== Bacillus subtilis yxlJ, Putative 3-methyladenine DNA glycosylase ==

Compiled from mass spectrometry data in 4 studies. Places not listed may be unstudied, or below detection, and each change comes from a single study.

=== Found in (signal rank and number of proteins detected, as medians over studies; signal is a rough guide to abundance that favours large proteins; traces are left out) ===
• cultured cells — #1200 of 1700 (1 study)
• pellicle biofilm — #1700 of 2500 (1 study)

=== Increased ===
• Bacillus subtilis PY79 cells with clean deletion of rsbRA-rsbS and all other stressosome components; 3% ethanol (60 min) vs untreated, in stressosome deletion strain: quantified only in Deletion ethanol (n=3)
• Bacillus subtilis PY79 cells with stop codons in rsbRA and rsbS and deletion of other stressosome components; 3% ethanol (60 min) vs untreated, in rsbRA/rsbS stop-codon strain: quantified only in Stop ethanol (n=3)
• Bacillus subtilis cultures grown in LB medium at 37 °C; 30 min at 54 °C vs before heat shock, wild type: quantified only in WT 30 min (n=3)
• Bacillus subtilis cultures grown in LB medium at 37 °C; 60 min at 54 °C vs before heat shock, wild type: quantified only in WT 60 min (n=3)
• Bacillus subtilis cultures grown in LB medium at 37 °C; ymcA deletion vs wild type, before heat shock: quantified only in ymcA 0 min (n=3)
• Bacillus subtilis 168 cells grown in LB; transition phase vs late exponential phase, (p)ppGpp0 mutant: quantified only in ppGpp0 transition (n=4)
• Bacillus subtilis 168 cells grown in LB; transition phase vs late exponential phase, (p)ppGpp0 ymcA double mutant: quantified only in ppGpp0 ΔymcA transition (n=4)